# Rattus norvegicus Vav2 – Vav guanine nucleotide exchange factor 2 [D3ZYG0]

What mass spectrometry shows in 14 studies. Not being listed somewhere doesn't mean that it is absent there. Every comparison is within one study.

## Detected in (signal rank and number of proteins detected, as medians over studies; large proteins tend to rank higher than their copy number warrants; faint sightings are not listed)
- kidney  #1700 of 7600 (2 studies, 240 to 3100)
- liver  #2000 of 4100 (3 studies, 2000 to 4000)
- neurointermediate lobe of pituitary  #3300 of 7400 (2 studies, 3000 to 3600)
- prostate  #2600 of 3900 (1 study)
- heart primordium  #3600 of 7200 (1 study)
- cardiomyocytes  #3200 of 5500 (1 study)
- cultured neuronal cells  #3700 of 6300 (1 study)
- right atrium  #3700 of 5700 (1 study)
- heart  #4100 of 6700 (1 study)
- INS-1E cells  #5200 of 10000 (1 study)
- primitive heart tube  #4400 of 7100 (1 study)

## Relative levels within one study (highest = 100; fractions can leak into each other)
- fractions of INS-1E cells: cytoplasm 100, whole 26, membranes 4, nucleus 4

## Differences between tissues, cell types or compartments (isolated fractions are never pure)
- cytoplasm vs total lysate [Rattus norvegicus INS-1E cells]: 2.9× higher (n=3)
- membrane fraction vs total lysate [Rattus norvegicus INS-1E cells]: 7× lower (n=3)
- nucleus vs total lysate [Rattus norvegicus INS-1E cells]: 7.3× lower (n=3)
- right atrium vs right ventricle [heart tissue of rats]: 2.4× higher (n=3)

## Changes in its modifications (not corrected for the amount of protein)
- S704 phosphorylation (A0A0G2K9N2): hyperosmotic stress vs untreated [differentiated rat L6 myotubes]: 2.7× lower (n=3)
- S706 phosphorylation (A0A0G2K9N2): hyperosmotic stress vs untreated [differentiated rat L6 myotubes]: 2.7× lower (n=3)